## Mus musculus 3',5'-cyclic-AMP phosphodiesterase 4C (Pde4c)

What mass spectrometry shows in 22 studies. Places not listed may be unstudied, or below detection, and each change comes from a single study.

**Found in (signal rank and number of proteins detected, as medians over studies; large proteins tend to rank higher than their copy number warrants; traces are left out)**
- kidney; no. 2800 of 5900 (14 studies, middle half 2200 to 3500)
- brain; no. 4300 of 9100 (2 studies, 3600 to 5000)
- glomerulus; no. 4800 of 7200 (2 studies, 3900 to 5800)

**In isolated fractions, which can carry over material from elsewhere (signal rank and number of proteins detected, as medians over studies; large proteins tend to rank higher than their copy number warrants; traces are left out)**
- brain microvessels, microvascular fragments; no. 1300 of 9100 (1 study)

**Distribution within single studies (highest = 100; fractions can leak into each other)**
- kidney 100, liver 70, brain 31

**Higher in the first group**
- brain of C57BL/6J mice; 4 weeks vs 1 week of age: 2× (n=9)
- primary hepatocytes isolated from mouse liver, cultured; Lrrc58 siRNA A vs scramble siRNA: 1.6× (n=5)

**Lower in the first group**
- kidney of adult mice; unilateral ureteral obstruction vs sham operation: quantified only in Sham (n=5)
- kidney of male mice; ischemia-reperfusion injury vs sham, both on control diet: 1.6× (n=3)
- livers of adult female mice after 24 h fasting; hepatocyte Tsc1 knockout with RagA GTP vs wild type: 1.5× (n=4)

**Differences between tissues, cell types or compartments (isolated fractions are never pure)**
- Mus musculus; kidney vs brain: 3.2× higher (n=2)
- Mus musculus nuclear extract; kidney vs liver, ZT4: 3.9× higher (n=3)
- Mus musculus nuclear extract; kidney vs liver, ZT7: 6.3× higher (n=3)
- Mus musculus nuclear extract; kidney vs liver, ZT10: 3.8× higher (n=3)
- Mus musculus; liver vs brain: 2.2× higher (n=2)

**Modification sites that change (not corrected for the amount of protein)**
- S121 phosphorylation (Q3UEI1): isolated pancreatic islets of mice; norepinephrine (30 min) vs untreated: 1.3× lower (n=3)